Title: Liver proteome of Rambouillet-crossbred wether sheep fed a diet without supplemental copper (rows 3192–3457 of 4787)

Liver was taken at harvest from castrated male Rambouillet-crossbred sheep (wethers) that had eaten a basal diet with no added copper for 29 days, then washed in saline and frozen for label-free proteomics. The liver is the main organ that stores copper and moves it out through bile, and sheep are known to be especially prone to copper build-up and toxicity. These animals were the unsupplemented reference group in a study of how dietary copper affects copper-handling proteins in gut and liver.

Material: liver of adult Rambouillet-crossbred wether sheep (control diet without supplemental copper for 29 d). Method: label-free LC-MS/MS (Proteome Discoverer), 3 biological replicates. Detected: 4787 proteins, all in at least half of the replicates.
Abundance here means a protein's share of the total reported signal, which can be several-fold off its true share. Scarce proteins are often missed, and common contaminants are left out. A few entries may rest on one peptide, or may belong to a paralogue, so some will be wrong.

rank	gene_name	description	amount (ppm)
3192	JEQ12_008605	BIG2 domain-containing protein	4.7
3193	JEQ12_019965	Uncharacterized protein	4.7
3194	JEQ12_020182	Ubiquitin-like protein 4A	4.7
3195	W5P5S7	PDZ and LIM domain 7	4.7
3196	POFUT1	GDP-fucose protein O-fucosyltransferase 1	4.7
3197	LRRFIP2	LRR binding FLII interacting protein 2	4.7
3198	JEQ12_004699	Carboxypeptidase	4.7
3199	JEQ12_018375	Heat shock-related 70 kDa protein 2	4.7
3200	BABAM2	BRISC and BRCA1-A complex member 2	4.7
3201	W5PMH3	Exocyst complex component Sec8	4.7
3202	JEQ12_017076	Versican	4.7
3203	LOC101103178	Zinc finger Ran-binding domain-containing protein 2	4.7
3204	JEQ12_014533	PPM-type phosphatase domain-containing protein	4.7
3205	JEQ12_004787	Rhodanese domain-containing protein	4.7
3206	JEQ12_011664	Glycerol-3-phosphate acyltransferase 1, mitochondrial	4.7
3207	CC2D1A	Coiled-coil and C2 domain containing 1A	4.7
3208	JEQ12_004332	Transmembrane protein 230	4.6
3209	JEQ12_020003	Histone deacetylase 6	4.6
3210	JEQ12_008079	non-specific serine/threonine protein kinase	4.6
3211	JEQ12_001568	Mitochondrial import inner membrane translocase subunit TIM14	4.6
3212	JEQ12_004067	Thioredoxin domain-containing protein	4.6
3213	NUDT19	Acyl-coenzyme A diphosphatase NUDT19	4.6
3214	JEQ12_009580	Integrin beta	4.6
3215	JEQ12_003845	Agrin	4.6
3216	JEQ12_010324	Coiled-coil domain-containing protein 167	4.6
3217	JEQ12_006197	Tripartite motif-containing protein 5-like	4.6
3218	PTDSS1	Phosphatidylserine synthase	4.6
3219	JEQ12_012967	EF-hand domain-containing protein	4.6
3220	JEQ12_008471	Ubiquitin carboxyl-terminal hydrolase	4.6
3221	JEQ12_002586	Tubulin-specific chaperone D	4.6
3222	JEQ12_000422	non-specific protein-tyrosine kinase	4.6
3223	RIT1	Ras like without CAAX 1	4.6
3224	COL3A1	Collagen type III alpha 1 chain	4.6
3225	JEQ12_016334	Choline transporter-like protein	4.5
3226	JEQ12_017665	Regulator of G-protein signaling 12	4.5
3227	JEQ12_002057	Uncharacterized protein	4.5
3228	COQ4	Ubiquinone biosynthesis protein COQ4 homolog, mitochondrial	4.5
3229	MTRF1	Mitochondrial translation release factor 1	4.5
3230	JEQ12_011925	SSD domain-containing protein	4.5
3231	KLC4	Kinesin light chain	4.5
3232	JEQ12_012557	RUS family member 1	4.5
3233	PIN1	Peptidyl-prolyl cis-trans isomerase	4.5
3234	W5PT81	ubiquitinyl hydrolase 1	4.4
3235	JEQ12_010260	Bcl-2 Bcl-2 homology region 1-3 domain-containing protein	4.4
3236	JEQ12_010002	U5 small nuclear ribonucleoprotein 40 kDa protein	4.4
3237	JEQ12_012778	Proteasome assembly chaperone 3	4.4
3238	JEQ12_018943	Microtubule-associated proteins 1A/1B light chain 3B	4.4
3239	JEQ12_020118	P-type Cu(+) transporter	4.4
3240	JEQ12_002749	DnaJ homolog subfamily C member 7	4.4
3241	GAR1	H/ACA ribonucleoprotein complex subunit	4.4
3242	JEQ12_012243	TBC1 domain family member 24	4.4
3243	TMED3	Transmembrane p24 trafficking protein 3	4.4
3244	JEQ12_005438	Optic atrophy 3 protein	4.4
3245	NEK7	NIMA related kinase 7	4.4
3246	CYGB	Cytoglobin	4.4
3247	JEQ12_000615	EF-hand domain-containing protein	4.3
3248	JEQ12_016525	Matrin-type domain-containing protein	4.3
3249	ADCK5	AarF domain containing kinase 5	4.3
3250	JEQ12_009979	MARCKS-related protein	4.3
3251	JEQ12_012385	VPS35 endosomal protein-sorting factor-like	4.3
3252	JEQ12_014517	Peptide-methionine (R)-S-oxide reductase	4.3
3253	YIF1A	Protein YIF1	4.3
3254	GOLPH3	Golgi phosphoprotein 3	4.3
3255	CNKSR2	Connector enhancer of kinase suppressor of Ras 2	4.3
3256	SDS	L-serine ammonia-lyase	4.3
3257	JEQ12_012685	Metallo-beta-lactamase domain-containing protein 1	4.3
3258	JEQ12_007055	Pleiotropic regulator 1	4.3
3259	JEQ12_007407	RRM domain-containing protein	4.3
3260	NTPCR	Nucleoside-triphosphatase, cancer-related	4.3
3261	JEQ12_007181	guanylate cyclase	4.2
3262	JEQ12_009131	Frataxin, mitochondrial	4.2
3263	GYG2	Glycogenin 2	4.2
3264	TRIM28	Tripartite motif containing 28	4.2
3265	LXN	Latexin	4.2
3266	JEQ12_003023	Zinc phosphodiesterase ELAC protein 2	4.2
3267	CHEK1	Serine/threonine-protein kinase Chk1	4.2
3268	JEQ12_019239	Uncharacterized protein	4.2
3269	JEQ12_003176	Ubiquitin-conjugating enzyme E2 G1	4.2
3270	JEQ12_014709	Chorein N-terminal domain-containing protein	4.2
3271	DDC	Dopa decarboxylase	4.2
3272	JEQ12_013875	Small ribosomal subunit protein mS39	4.2
3273	JEQ12_000376	proline--tRNA ligase	4.2
3274	FHIT	Bis(5'-adenosyl)-triphosphatase	4.2
3275	JEQ12_008514	Tyrosine-protein phosphatase non-receptor type 23	4.2
3276	HNMT	Histamine N-methyltransferase	4.2
3277	JEQ12_016459	Hepatoma-derived growth factor-related protein 2	4.2
3278	SULT1C2	Sulfotransferase	4.2
3279	SUPT5H	Transcription elongation factor SPT5	4.2
3280	JEQ12_003710	Complement C1s subcomponent	4.2
3281	JEQ12_016306	Complement C3-like	4.1
3282	JEQ12_010263	Ubiquinol-cytochrome-c reductase complex assembly factor 2	4.1
3283	JEQ12_007348	N-alpha-acetyltransferase 25, NatB auxiliary subunit	4.1
3284	BROX	BRO1 domain-containing protein BROX	4.1
3285	JEQ12_000686	PPM-type phosphatase domain-containing protein	4.1
3286	JEQ12_014620	WIBG Mago-binding domain-containing protein	4.1
3287	JEQ12_000642	glutathione transferase	4.1
3288	JEQ12_001577	Uncharacterized protein	4.1
3289	ovar-MHCI-C7	MHC class I antigen	4.1
3290	JEQ12_017703	Cyclin-G-associated kinase	4.1
3291	JEQ12_018481	Serine/threonine-protein kinase Nek9	4.1
3292	JEQ12_002367	Uncharacterized protein	4.1
3293	LOC101123194	Alcohol dehydrogenase 6-like	4.1
3294	JEQ12_002724	Vacuolar protein-sorting-associated protein 25	4.1
3295	ARFGEF1	ADP ribosylation factor guanine nucleotide exchange factor 1	4.1
3296	HIGD2A	HIG1 hypoxia inducible domain family member 2A	4.1
3297	JEQ12_013870	Transcription factor IIIA	4.1
3298	PDLIM3	PDZ and LIM domain 3	4.1
3299	JEQ12_013212	Uncharacterized protein	4.1
3300	TXNDC15	Thioredoxin domain containing 15	4.1
3301	RAB3D	Ras-related protein Rab-3	4.1
3302	JEQ12_005133	Haptoglobin	4.1
3303	YME1L1	YME1 like 1 ATPase	4
3304	W5PR31	SUZ domain-containing protein 1	4
3305	JEQ12_003225	Vacuolar protein sorting-associated protein 53 homolog	4
3306	JEQ12_016080	Coiled-coil domain-containing protein	4
3307	PCDH1	Protocadherin 1	4
3308	JEQ12_019931	Ras-related GTP-binding protein	4
3309	ACP2	Acid phosphatase 2, lysosomal	4
3310	JEQ12_015186	Meiosis inhibitor protein 1	4
3311	JEQ12_008735	DnaJ homolog subfamily C member 25	4
3312	PARL	Presenilin associated rhomboid like	4
3313	JEQ12_009324	Elongator complex protein 3	4
3314	A0A1Z1VUN6	MHC class I antigen	4
3315	JEQ12_018999	KH domain-containing RNA-binding protein QKI	4
3316	JEQ12_002407	G-protein coupled receptors family 3 profile domain-containing protein	4
3317	JEQ12_011755	Dedicator of cytokinesis protein 1	4
3318	JEQ12_012245	N-acetylglucosamine-6-phosphate deacetylase	4
3319	CD58	CD58 molecule	3.9
3320	W5PZF0	C-X-C motif chemokine	3.9
3321	JEQ12_010916	Coiled-coil domain-containing protein 90B, mitochondrial	3.9
3322	JEQ12_010413	AP3A hydrolase	3.9
3323	JEQ12_014812	small monomeric GTPase	3.9
3324	JEQ12_005909	Mannosyltransferase	3.9
3325	DDX23	RNA helicase	3.9
3326	RAB9A	small monomeric GTPase	3.9
3327	NUP133	Nucleoporin 133	3.9
3328	JEQ12_006354	Cytochrome c oxidase assembly factor 4 homolog, mitochondrial	3.9
3329	JEQ12_012169	U-box domain-containing protein	3.9
3330	ATP6V1F	V-type proton ATPase subunit F	3.9
3331	DNAJC1	DnaJ heat shock protein family (Hsp40) member C1	3.9
3332	CA14	Carbonic anhydrase 14	3.9
3333	JEQ12_019834	Transmembrane protein 47	3.9
3334	JEQ12_013173	Microtubule-associated tumor suppressor 1	3.9
3335	JEQ12_016410	Uncharacterized protein	3.9
3336	JEQ12_003483	Small nuclear ribonucleoprotein E	3.9
3337	JEQ12_010928	asparagine--tRNA ligase	3.9
3338	LOC101117575	39S ribosomal protein L19, mitochondrial	3.9
3339	DCTN4	Dynactin subunit 4	3.9
3340	PLTP	Phospholipid transfer protein	3.8
3341	JEQ12_014063	Protein YIPF	3.8
3342	JEQ12_019115	Vacuolar protein sorting-associated protein 28 homolog	3.8
3343	SLC23A1	Solute carrier family 23 member 1	3.8
3344	JEQ12_014359	IF rod domain-containing protein	3.8
3345	W5NPL7	Chromosome 11 open reading frame 68	3.8
3346	FABP6	Fatty acid binding protein 6	3.8
3347	AKTIP	AKT interacting protein	3.8
3348	HAO2	Hydroxyacid oxidase 2	3.8
3349	DTNB	Dystrobrevin	3.8
3350	PLPP1	Phospholipid phosphatase 1	3.8
3351	TAP2	ABC-type antigen peptide transporter	3.8
3352	JEQ12_004991	E3 ubiquitin-protein ligase AMFR	3.8
3353	SCYL2	SCY1 like pseudokinase 2	3.8
3354	JEQ12_001807	Uncharacterized protein	3.8
3355	WASHC4	WASH complex subunit 4	3.8
3356	MYADM	Myeloid associated differentiation marker	3.8
3357	JEQ12_006161	Caveolae-associated protein 3	3.8
3358	C5IJ91	Geranylgeranyl transferase type-2 subunit beta	3.8
3359	FAM3C	FAM3 metabolism regulating signaling molecule C	3.8
3360	CNOT9	CCR4-NOT transcription complex subunit 9	3.8
3361	JEQ12_016302	Ubiquitin-like protein 5	3.8
3362	JEQ12_012945	Leucine-rich repeat-containing protein 20	3.8
3363	JEQ12_009989	Importin subunit alpha	3.7
3364	JEQ12_013116	Beta/alpha-defensin C-terminal domain-containing protein	3.7
3365	JEQ12_011851	Protein disulfide-isomerase TMX3	3.7
3366	JEQ12_010816	Transglutaminase-like domain-containing protein	3.7
3367	MAOA	Amine oxidase	3.7
3368	B4GALT1	Beta-1,4-galactosyltransferase	3.7
3369	JEQ12_012906	2-aminoethanethiol dioxygenase	3.7
3370	NUP54	Nucleoporin 54	3.7
3371	Q9MZW1	Beta-actin	3.7
3372	JEQ12_012791	Uncharacterized protein	3.7
3373	RAB23	RAB23, member RAS oncogene family	3.7
3374	JEQ12_004574	E3 ubiquitin-protein ligase	3.7
3375	JEQ12_004779	L-fucose kinase	3.7
3376	JEQ12_007436	J domain-containing protein	3.7
3377	LYPLAL1	palmitoyl-protein hydrolase	3.7
3378	JEQ12_017297	Broad substrate specificity ATP-binding cassette transporter ABCG2	3.7
3379	ANTXR2	Anthrax toxin receptor	3.7
3380	TOMM5	Translocase of outer mitochondrial membrane 5	3.7
3381	JEQ12_017036	Tetratricopeptide repeat protein 1	3.6
3382	JEQ12_001109	Ig-like domain-containing protein	3.6
3383	JEQ12_019883	Peripheral plasma membrane protein CASK	3.6
3384	RABL3	RAB, member of RAS oncogene family like 3	3.6
3385	NUP58	Nucleoporin 58	3.6
3386	JEQ12_009913	Collagen IV NC1 domain-containing protein	3.6
3387	MRPL49	39S ribosomal protein L49, mitochondrial	3.6
3388	JEQ12_017502	Albumin domain-containing protein	3.6
3389	W5PH58	GDP-Man:Man(3)GlcNAc(2)-PP-Dol alpha-1,2-mannosyltransferase	3.6
3390	HOOK3	Hook microtubule tethering protein 3	3.6
3391	MTREX	Mtr4 exosome RNA helicase	3.6
3392	ETFRF1	Electron transfer flavoprotein regulatory factor 1	3.6
3393	JEQ12_000557	Protein Dr1	3.6
3394	LOC114116869	Caspase 3	3.6
3395	CKAP5	Cytoskeleton associated protein 5	3.6
3396	JEQ12_007899	Cochlin	3.6
3397	JEQ12_010715	Major facilitator superfamily (MFS) profile domain-containing protein	3.6
3398	C2	Complement C2	3.5
3399	JEQ12_002462	SH3 domain-containing protein	3.5
3400	YARS2	Tyrosine--tRNA ligase	3.5
3401	JEQ12_004998	Carboxylic ester hydrolase	3.5
3402	JEQ12_015540	Dpy-19 like C-mannosyltransferase 1	3.5
3403	JEQ12_019184	non-specific protein-tyrosine kinase	3.5
3404	JEQ12_001964	Calpain-7	3.5
3405	JEQ12_002209	Potassium channel tetramerisation-type BTB domain-containing protein	3.5
3406	JEQ12_007560	Synaptosomal-associated protein 29	3.5
3407	TMEM120B	Transmembrane protein 120B	3.5
3408	LOC101119820	Caspase-6	3.5
3409	JEQ12_010833	Proteasome assembly chaperone 4	3.5
3410	JEQ12_016604	hexokinase	3.5
3411	A0A6P3E7B5	NADH dehydrogenase [ubiquinone] flavoprotein 3, mitochondrial	3.5
3412	JEQ12_003185	Tax1-binding protein 3	3.5
3413	OXA1L	OXA1L mitochondrial inner membrane protein	3.5
3414	JEQ12_002339	Uncharacterized protein	3.5
3415	JEQ12_006148	39S ribosomal protein L17, mitochondrial	3.5
3416	JEQ12_005734	Ig-like domain-containing protein	3.5
3417	JEQ12_000923	Uncharacterized protein	3.5
3418	JEQ12_007477	Calponin-homology (CH) domain-containing protein	3.5
3419	JEQ12_007461	Rab-GAP TBC domain-containing protein	3.5
3420	JEQ12_002156	Peptidase M3A/M3B catalytic domain-containing protein	3.5
3421	W5QFT7	RRM domain-containing protein	3.5
3422	JEQ12_008135	Drebrin-like protein	3.5
3423	JEQ12_006160	Sphingomyelin phosphodiesterase	3.5
3424	DRAP1	DR1 associated protein 1	3.4
3425	JEQ12_002454	GRAM domain-containing protein	3.4
3426	NUP62	Nucleoporin 62	3.4
3427	GTPBP1	GTP binding protein 1	3.4
3428	JEQ12_013897	Interleukin-1	3.4
3429	JEQ12_004018	protein-tyrosine-phosphatase	3.4
3430	JEQ12_010257	Protein CutA	3.4
3431	USP48	ubiquitinyl hydrolase 1	3.4
3432	DRB1	MHC class II antigen	3.4
3433	JEQ12_019104	Uncharacterized protein	3.4
3434	GCA	Grancalcin	3.4
3435	SMIM20	Small integral membrane protein 20	3.4
3436	PHLDB2	Pleckstrin homology like domain family B member 2	3.4
3437	JEQ12_003268	Fructose-bisphosphate aldolase	3.4
3438	C20H6orf47	Chromosome 20 C6orf47 homolog	3.4
3439	SERPINA7	Serpin family A member 7	3.4
3440	JEQ12_013865	V-SNARE coiled-coil homology domain-containing protein	3.4
3441	W5PI66	Solute carrier family 35 member B2	3.4
3442	JEQ12_001790	Cohesin subunit SA	3.4
3443	ITGAL	Integrin alpha-L	3.4
3444	TSPAN7	Tetraspanin	3.4
3445	JEQ12_002507	Soluble calcium-activated nucleotidase 1	3.4
3446	JEQ12_007996	Golgin subfamily A member 5	3.4
3447	PDCL3	Phosducin like 3	3.4
3448	JEQ12_003994	IRF tryptophan pentad repeat domain-containing protein	3.4
3449	JEQ12_014337	Aladin	3.3
3450	JEQ12_002322	Collagen IV NC1 domain-containing protein	3.3
3451	COMMD2	COMM domain containing 2	3.3
3452	DNAJB12	DnaJ heat shock protein family (Hsp40) member B12	3.3
3453	JEQ12_017368	RNA-binding protein 47	3.3
3454	AP2A1	AP-2 complex subunit alpha	3.3
3455	JEQ12_013660	ATP-dependent RNA helicase	3.3
3456	JEQ12_003045	Syntaxin-8	3.3
3457	JEQ12_002825	ORM1-like protein	3.3